CNAG_02754 40S ribosomal protein S12, Cryptococcus neoformans

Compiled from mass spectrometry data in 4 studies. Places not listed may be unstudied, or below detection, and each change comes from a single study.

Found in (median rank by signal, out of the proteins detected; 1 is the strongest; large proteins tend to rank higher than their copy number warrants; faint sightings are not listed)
• cultured cells; rank 230 of 2700 (3 studies, 110 to 240)

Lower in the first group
• Cryptococcus neoformans KN99 cells | DMEM at 37°C and 5% CO2 vs YPD at 30°C, wild type | 2.8× (n=4)

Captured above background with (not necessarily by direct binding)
• anti-HA pull-downs from Cryptococcus neoformans var. grubii H99 cells grown in YPD | Dnj4-HA pull-down vs untagged wild-type control | 3.1× (n=2)